## ndus-8 (Probable NADH dehydrogenase [ubiquinone] iron-sulfur protein 8, mitochondrial), Caenorhabditis elegans

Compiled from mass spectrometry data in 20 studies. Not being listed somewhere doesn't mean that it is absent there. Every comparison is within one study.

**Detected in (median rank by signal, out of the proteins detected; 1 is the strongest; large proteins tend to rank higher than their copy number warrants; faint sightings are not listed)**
- young adult [no. 1300 of 5200 (2 studies, 760 to 1800)]
- whole body [no. 1500 of 5200 (6 studies, 570 to 2500)]
- L4 larva [no. 1700 of 6000 (1 study)]
- whole animal [no. 1500 of 5000 (3 studies, 1100 to 2800)]
- intestine [no. 1100 of 2100 (1 study)]
- dauer larva [no. 1400 of 3100 (1 study)]
- larva [no. 1600 of 3300 (1 study)]
- whole organism [no. 1900 of 4800 (4 studies, 1400 to 2800)]
- gravid adult [no. 1600 of 3400 (1 study)]
- gonad [no. 1700 of 2500 (1 study)]

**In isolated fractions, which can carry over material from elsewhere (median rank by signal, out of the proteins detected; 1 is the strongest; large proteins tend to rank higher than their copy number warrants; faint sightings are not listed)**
- whole animal, polysomes [no. 730 of 2900 (1 study)]
- L4 larva, mitochondria [no. 1200 of 5900 (1 study)]

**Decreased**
- day 15 vs day 1 of adulthood, wild type — whole adult C. elegans worms — 2.1× (n=4)

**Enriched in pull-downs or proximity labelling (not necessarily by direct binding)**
- Sip1 pull-down vs pre-immune serum control, at 37 °C — antiserum co-immunoprecipitations from lysate of mixed-stage Caenorhabditis elegans worms — quantified only in Sip1 37 °C (n=3)
- Hsp16.2 pull-down vs pre-immune serum control, at 37 °C — antiserum co-immunoprecipitations from lysate of mixed-stage Caenorhabditis elegans worms — quantified only in Hsp16.2 37 °C (n=3)

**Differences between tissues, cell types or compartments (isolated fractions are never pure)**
- gonad vs intestine, single-worm tissue — Caenorhabditis elegans — 3.9× lower (n=6)
- gonad vs intestine, tissue pooled from five worms — Caenorhabditis elegans — 2× lower (n=4)